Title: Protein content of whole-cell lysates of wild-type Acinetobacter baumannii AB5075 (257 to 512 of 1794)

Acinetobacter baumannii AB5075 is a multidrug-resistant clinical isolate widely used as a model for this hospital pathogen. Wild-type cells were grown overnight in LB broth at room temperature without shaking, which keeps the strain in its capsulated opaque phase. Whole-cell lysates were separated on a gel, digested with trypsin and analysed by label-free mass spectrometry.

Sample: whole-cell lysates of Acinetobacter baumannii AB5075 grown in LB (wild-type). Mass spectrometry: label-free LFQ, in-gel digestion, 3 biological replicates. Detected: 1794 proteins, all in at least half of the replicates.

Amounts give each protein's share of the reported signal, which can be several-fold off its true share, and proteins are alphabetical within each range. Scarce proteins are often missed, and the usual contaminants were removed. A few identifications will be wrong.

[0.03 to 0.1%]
Signal peptide (A7M79_02095); Putative sterol carrier protein (A7M79_02180); AAA-like domain protein (A7M79_03015); Uncharacterized protein (A7M79_03345); Cytoskeletal protein RodZ (A7M79_04720); Tetratricopeptide repeat protein (A7M79_04735); DUF541 domain-containing protein (A7M79_07650); Tetratricopeptide repeat protein (A7M79_08395); DNA binding protein, nucleoid-associated (A7M79_08745); Uncharacterized protein (A7M79_09470); HIT domain protein (A7M79_10225); DUF1049 domain-containing protein (A7M79_10375); Signal peptide (A7M79_10695).
Universal stress protein (A7M79_10895); BON domain protein (A7M79_12275); Uncharacterized protein (A7M79_13105); Universal stress family protein (A7M79_13535); DNA-binding protein (A7M79_14385); Nitroreductase (A7M79_14545); Internalin (A7M79_14710); Signal peptide (A7M79_14760); Acetyltransferase (A7M79_15270); Putative RND type efflux pump involved in aminoglycoside resistance (AdeT) (A7M79_16260); Lipoprotein-34 (NlpB) (A7M79_16570); AP-4-A phosphorylase (A7M79_16615); YcxB-like family protein (A7M79_17045).
Molybdopterin biosynthesis protein MoeB (A7M79_17675); Selenocysteine synthase (A7M79_17995); Putative biofilm synthesis protein (A7M79_18785); DSBA oxidoreductase (A7M90_01485); Ligand-gated channel protein (A7M90_12005); DUF1508 domain-containing protein (A7M90_16990); TIGR04219 family outer membrane beta-barrel protein (ABUW_0021); Signal peptide protein (ABUW_0135); DUF2147 domain-containing protein (ABUW_0139); FAD-binding protein (ABUW_0208); DUF3108 domain-containing protein (ABUW_0459); Uncharacterized protein (ABUW_0630); Tim44 domain-containing protein (ABUW_0949).
Signal peptide (ABUW_1060); BapA prefix-like domain-containing protein (ABUW_1120); Fimbria/pilus periplasmic chaperone (ABUW_1632); Acyl dehydratase (ABUW_1676); Peptidase M16 domain protein (ABUW_1802); Uncharacterized protein (ABUW_1812); Chaperone protein HchA (ABUW_1891); Glutathione S-transferase family protein (ABUW_2411); Glutathione-dependent formaldehyde dehydrogenase (ABUW_2594); Uncharacterized protein (ABUW_2675); Uncharacterized protein (ABUW_2923); Apolipoprotein A1/A4/E domain protein (ABUW_3147); TonB-dependent copper receptor (ABUW_3719).
DegT/DnrJ/EryC1/StrS aminotransferase family protein (ABUW_3821); Acetyltransferase (ABUW_3822); Putative UDP-galactose phosphate transferase (WeeH) (ABUW_3823); Biotin carboxyl carrier protein of acetyl-CoA carboxylase (accB); Biotin carboxylase (accC); Multidrug efflux RND transporter periplasmic adaptor subunit AdeA (adeA); Alkyl hydroperoxide reductase subunit F (ahpF1); Alanine--tRNA ligase (alaS); Acetaldehyde dehydrogenase 2 (ald1); Beta-lactamase (ampC); AdiY (appY_3); Acetylglutamate kinase (argB); Ornithine carbamoyltransferase (argF).
Argininosuccinate lyase (argH); Arginine biosynthesis bifunctional protein ArgJ (argJ); Phospho-2-dehydro-3-deoxyheptonate aldolase (aro2); 3-phosphoshikimate 1-carboxyvinyltransferase (aroA); Chorismate synthase (aroC); Aspartate-semialdehyde dehydrogenase (asd); ATP synthase epsilon chain (atpC); ATP synthase subunit delta (atpH); FMN-dependent NADPH-azoreductase (azr_1); NAD/NADP-dependent betaine aldehyde dehydrogenase (betB_3); Biotin synthase (bioB); Carbamoyl-phosphate synthase small chain (carA); ATP-binding protease component (clpA).
Copper resistance protein A (copA); CRISPR-associated protein Csy3 (csy3); Carbonate dehydratase (cynT); Cysteine--tRNA ligase (cysS); Aspartate aminotransferase family protein (ddc); D-alanine--D-alanine ligase (ddlB); 1,3-propanediol dehydrogenase (dhaT_1); RNA polymerase-binding transcription factor DksA (dksA); Chaperone protein DnaJ (dnaJ); Thiol:disulfide interchange protein (dsbC_3); 2-enoyl-CoA Hydratase C-terminal region family protein (echA8_5); 2-dehydro-3-deoxyphosphogluconate aldolase (eda); Phosphogluconate dehydratase (edd).
HlyD family secretion protein (emrA_1); Type II secretion system protein E (epsE_3); GTPase Era (era); Electron transfer flavoprotein-ubiquinone oxidoreductase (etfD); Bacterial regulatory, luxR family protein (exaE); Malonyl CoA-acyl carrier protein transacylase (fabD); 3-oxoacyl-ACP reductase (fabG_3); 3-hydroxyacyl-[acyl-carrier-protein] dehydratase FabZ (fabZ); Acyl-CoA synthetase (fadD_2); 3-ketoacyl-CoA thiolase (fadI); Fructose-1,6-bisphosphatase class 1 (fbp1); Signal recognition particle protein (ffh); FHA domain protein (fhaA).
Peptidyl-prolyl cis-trans isomerase (fklB); Bifunctional protein FolD (folD); Signal recognition particle receptor FtsY (ftsY); Fumarate hydratase class II (fumC); Ferric uptake regulation protein (fur); NAD-dependent succinate-semialdehyde dehydrogenase (gabD1); 4-aminobutyrate aminotransferase PuuE (gabT); UTP--glucose-1-phosphate uridylyltransferase (galU); Aldehyde dehydrogenase (gapN); Glutamyl-tRNA(Gln) amidotransferase subunit A (gatA); Aspartyl/glutamyl-tRNA(Asn/Gln) amidotransferase subunit B (gatB); Glucose dehydrogenase (gcd); Quinoprotein glucose dehydrogenase (gdhB1).
Glutamine--fructose-6-phosphate aminotransferase [isomerizing] (glmS); Nitrogen regulatory P-II family protein (glnK); Glutamine--tRNA ligase (glnS); Glutamate synthase, large subunit (gltB); ABC transporter substrate-binding protein (gltI); Glycine--tRNA ligase alpha subunit (glyQ); 2,3-bisphosphoglycerate-independent phosphoglycerate mutase (gpmI); Transcription elongation factor GreA (greA); Protein GrpE (grpE); General secretion pathway protein D (gspD); Glutathione S-transferase (gst); Delta-aminolevulinic acid dehydratase (hemB); Porphobilinogen deaminase (hemC).
Glutamate-1-semialdehyde 2,1-aminomutase (hemL); Integration host factor subunit beta (himD); 1-(5-phosphoribosyl)-5-[(5-phosphoribosylamino)methylideneamino] imidazole-4-carboxamide isomerase (hisA); Histidine--tRNA ligase (hisS); Chaperone protein HtpG (htpG); Integration host factor subunit alpha (ihfA); Isoleucine--tRNA ligase (ileS); Branched-chain-amino-acid aminotransferase (ilvE); Translation initiation factor IF-1 (infA); Translation initiation factor IF-3 (infC); Cysteine desulfurase IscS (iscS); Iron-sulfur cluster assembly scaffold protein IscU (iscU); 4-hydroxy-3-methylbut-2-en-1-yl diphosphate synthase (flavodoxin) (ispG).
Catalase-peroxidase (katG); 2-dehydro-3-deoxyphosphooctonate aldolase (kdsA); Arabinose 5-phosphate isomerase (kdsD); korB; Leucine--tRNA ligase (leuS); Lipoyl synthase (lipA_1); L-lactate dehydrogenase (lldD); Endopeptidase La (lon2); Lipopolysaccharide export system protein LptA (lptA); LPS-assembly lipoprotein LptE (lptE); Aspartokinase (lysC); Malate dehydrogenase (maeB); Methionine aminopeptidase (map).
Methionine--tRNA ligase (metG); S-adenosylmethionine synthase (metK); O-succinylhomoserine sulfhydrylase (metZ); Cell division topological specificity factor (minE); Mammalian cell entry protein (mlaD); Lytic murein transglycosylase (mltB_1); Acyl-CoA dehydrogenase (mmgC_1); UDP-N-acetylmuramate--L-alanyl-gamma-D-glutamyl-meso-2,6-diaminoheptandioate ligase (mpl); Cell shape determining, MreB/Mrl family protein (mreB); Aldose 1-epimerase (mro); Periplasmic serine endoprotease DegP-like (mucD_1); UDP-N-acetylmuramate--L-alanine ligase (murC); Glutamine-dependent NAD(+) synthetase (nadE).
HTH-type transcriptional regulator SyrM 1 (nahR); NADH:flavin oxidoreductase/NADH oxidase (namA); Fe/S biogenesis protein NfuA (nfuA); LysM peptidoglycan-binding domain-containing protein (nlpD); Ribonucleoside-diphosphate reductase subunit beta (nrdB); DNA-binding transcriptional regulator NtrC (ntrC); NADH-quinone oxidoreductase subunit F (nuoF); NADH-quinone oxidoreductase subunit I (nuoI); Transcription antitermination protein NusB (nusB); Transcription termination/antitermination protein NusG (nusG); Organic hydroperoxide resistance protein (ohrB); Alpha,alpha-trehalose-phosphate synthase (otsA); Trehalose 6-phosphate phosphatase (otsB).
Hydrogen peroxide-inducible gene activator (oxyR); Chemotaxis protein (pctA); Probable cytosol aminopeptidase (pepA); Bifuctional chorismate mutase P/prephenate dehydratase (pheA); Phenylalanine--tRNA ligase alpha subunit (pheS); Phenylalanine--tRNA ligase beta subunit (pheT); Glycerol-3-phosphate acyltransferase (plsB); Inorganic pyrophosphatase (ppa); Pyrimidine/purine nucleoside phosphorylase (ppnP); NAD(P)H-quinone oxidoreductase (ppsC); Gamma-glutamyl phosphate reductase (proA); Citrate synthase (prpC); Membrane fusion protein (MFP) family protein (prsE_1).
Tyrosine-protein kinase ptk (ptk); Phosphoribosylamine--glycine ligase (purD); Amidophosphoribosyltransferase (purF); Phosphoribosylformylglycinamidine synthase (purL); Phosphoribosylformylglycinamidine cyclo-ligase (purM); Formyltetrahydrofolate deformylase (purU); Dihydroorotase (pyrC); CTP synthase (pyrG); Band 7 protein (qmcA); Ribosome-binding factor A (rbfA); ATP-dependent RNA helicase RhlB (rhlB); 3,4-dihydroxy-2-butanone 4-phosphate synthase (ribB1); Ribosomal protein S12 methylthiotransferase RimO (rimO).
Ribosomal RNA large subunit methyltransferase J (rlmJ); Ribosomal RNA large subunit methyltransferase K/L (rlmL); Pseudouridine synthase (rluB); Pseudouridine synthase (rluE); Ribulose-phosphate 3-epimerase (rpe); Ribose-5-phosphate isomerase A (rpiA); 50S ribosomal protein L31 (rpmE); 50S ribosomal protein L33 (rpmG); 50S ribosomal protein L34 (rpmH); DNA-directed RNA polymerase subunit omega (rpoZ); Succinate dehydrogenase cytochrome b556 subunit (sdhC); Protein translocase subunit SecA (secA); Phosphoserine aminotransferase (serC).
Serine--tRNA ligase (serS); NAD-dependent malic enzyme (sfcA); Nitrite/sulfite reductase (sir); Outer membrane protein assembly factor BamE (smpA); L-sorbosone dehydrogenase (sndH1); Peptidase S49 (sohB); Protease (sppA); Inositol-1-monophosphatase (suhB); Translocation and assembly module TamA (tamA); Aldo/keto reductase (tas); Threonine synthase (thrC); Threonine--tRNA ligase (thrS_2); Transketolase (tkt).
Tol-Pal system protein TolB (tolB); DNA topoisomerase 1 (topA); Triosephosphate isomerase (tpiA); Tryptophan--tRNA ligase (trpS); Tyrosine--tRNA ligase (tyrS); Ubiquinone biosynthesis O-methyltransferase (ubiG); Uracil phosphoribosyltransferase (upp); Crp-like helix-turn-helix domain protein (vfr); 2-hydroxypropyl-CoM lyase (xecA1); Xanthine phosphoribosyltransferase (xpt); Enamine/imine deaminase (yabJ); ATP-binding protein (ybeZ); Hydrolase (ycaC_2).
Probable transcriptional regulatory protein A7M90_11300 (yebC); Disulfide-bond oxidoreductase YfcG (yfcG_2); Dyp-type peroxidase (yfeX_1); RNA-binding protein (yhbY); Pirin domain protein (yhhW_1); UPF0176 protein A7M79_01885 (yibN_1); Membrane protein insertase YidC (yidC); Metal-dependent hydrolase of the beta-lactamase superfamily (ytnP); Cell division protein ZipA (zipA).